**Cavia porcellus Tns1 tensin-1**

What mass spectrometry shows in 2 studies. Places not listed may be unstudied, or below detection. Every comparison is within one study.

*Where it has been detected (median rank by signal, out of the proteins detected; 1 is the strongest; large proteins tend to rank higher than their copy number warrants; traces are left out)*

- choroid; rank 150 of 6700 (1 study)
- sclera; rank 190 of 6100 (1 study)

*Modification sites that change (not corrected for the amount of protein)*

- S1367 phosphorylation (XP_023415935.1): aortic constriction plus isoproterenol heart failure vs sham control — left ventricle free wall of guinea pig hearts — 1.6x lower (n=4)
- S785 phosphorylation (XP_023415935.1): aortic constriction plus isoproterenol heart failure vs sham control — left ventricle free wall of guinea pig hearts — 1.3x higher (n=4)
- S785 phosphorylation (XP_023415935.1): SB p38 inhibitor treatment vs no inhibitor, both in aortic constriction plus isoproterenol heart failure — left ventricle free wall of guinea pig hearts — 1.4x lower (n=4)